**Cer 18:1;O/24:1**

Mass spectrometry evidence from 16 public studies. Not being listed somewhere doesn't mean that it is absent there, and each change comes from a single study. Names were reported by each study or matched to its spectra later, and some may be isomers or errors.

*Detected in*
* blood plasma (Homo sapiens)  2 studies
* liver (Mus musculus)  2 studies
* blood plasma (Mus musculus)  2 studies
* Abram cells (Canis lupus familiaris)  1 study
* Angus cells (Canis lupus familiaris)  1 study
* Bliley cells (Canis lupus familiaris)  1 study
* C2 cells (Canis lupus familiaris)  1 study
* CML6M cells (Canis lupus familiaris)  1 study
* CMT12 cells (Canis lupus familiaris)  1 study
* CTAC cells (Canis lupus familiaris)  1 study
* D17 cells (Canis lupus familiaris)  1 study
* Gracie cells (Canis lupus familiaris)  1 study
* HMPOS cells (Canis lupus familiaris)  1 study
* Jones cells (Canis lupus familiaris)  1 study
* Moresco cells (Canis lupus familiaris)  1 study
* OS24 cells (Canis lupus familiaris)  1 study
* OSA8 cells (Canis lupus familiaris)  1 study
* PARKS cells (Canis lupus familiaris)  1 study
* SB cells (Canis lupus familiaris)  1 study
* STSA-1 cells (Canis lupus familiaris)  1 study
* Tyler1 cells (Canis lupus familiaris)  1 study
* Tyler2 cells (Canis lupus familiaris)  1 study
* Yamane cells (Canis lupus familiaris)  1 study
* liver (Homo sapiens)  1 study
* urine (Homo sapiens)  1 study
* subcutaneous adipose tissue (Homo sapiens)  1 study
* visceral adipose tissue (Homo sapiens)  1 study
* bone (Homo sapiens)  1 study
* brain organoids (Homo sapiens)  1 study
* aortic valve (Homo sapiens)  1 study
* MIA PaCa-2 cells (Homo sapiens)  1 study
* HT-1080 cells (Homo sapiens)  1 study
* heart ventricle (Mus musculus)  1 study
* bone marrow-derived macrophages (Mus musculus)  1 study

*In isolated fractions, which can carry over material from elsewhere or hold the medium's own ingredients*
* kidney cortex, mitochondria (Rattus norvegicus)  1 study

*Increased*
* tricuspid aortic valve tissue from female patients with fibro-calcific aortic valve disease; fibrotic vs mildly diseased section: 7.6× (n=6)
* tricuspid aortic valve tissue from female patients with fibro-calcific aortic valve disease; calcific vs mildly diseased section: 9× (n=6)
* tricuspid aortic valve tissue from male patients with fibro-calcific aortic valve disease; calcific vs mildly diseased section: 3.1× (n=8)
* bicuspid aortic valve tissue from female patients with fibro-calcific aortic valve disease; calcific vs mildly diseased section: 7.1× (n=4)
* bicuspid aortic valve tissue from male patients with fibro-calcific aortic valve disease; calcific vs mildly diseased section: 3× (n=4)
* ventricles of 26-week-old male mice; dilated cardiomyopathy vs non-transgenic, both on standard chow: 1.7× (n=7)
* liver biopsies from human patients; NASH vs normal liver: 1.8× (n=20)
* liver of adult male C57BL/6J mice; serine/glycine-free vs control low fat diet, both with vehicle: 1.9× (n=10)
* paw skin of adult male C57BL/6J mice; serine/glycine-free vs complete high fat diet, both with vehicle: 2.3× (n=12)

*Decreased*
* blood plasma of 26-week-old female mice; alkylglycerol diet vs standard chow, in dilated cardiomyopathy: 1.8× (n=7)
* blood plasma of 26-week-old female mice; alkylglycerol diet vs standard chow, in non-transgenic mice: 2.1× (n=11)
* blood plasma of 26-week-old male mice; alkylglycerol diet vs standard chow, in dilated cardiomyopathy: 2.5× (n=8)